**Protein GrpE (grpE) in Mycobacterium tuberculosis**

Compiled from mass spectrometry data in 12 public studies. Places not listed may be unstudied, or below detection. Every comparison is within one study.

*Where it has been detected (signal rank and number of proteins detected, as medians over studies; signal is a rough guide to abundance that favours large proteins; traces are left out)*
- cultured cells	no. 160 of 2000 (11 studies, middle half 100 to 350)

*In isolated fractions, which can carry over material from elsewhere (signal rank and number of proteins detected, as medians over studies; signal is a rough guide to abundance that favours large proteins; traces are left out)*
- cultured cells, culture medium	no. 100 of 760 (2 studies, 80 to 120)

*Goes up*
- streptomycin and telaprevir vs streptomycin alone — culture supernatant of Mycobacterium tuberculosis — 1.6-fold (n=3)

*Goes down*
- acid stress pH 4.5 vs pH 6.5 — cell lysate of Mycobacterium tuberculosis clinical isolate S169 cultures — 1.7-fold (n=3)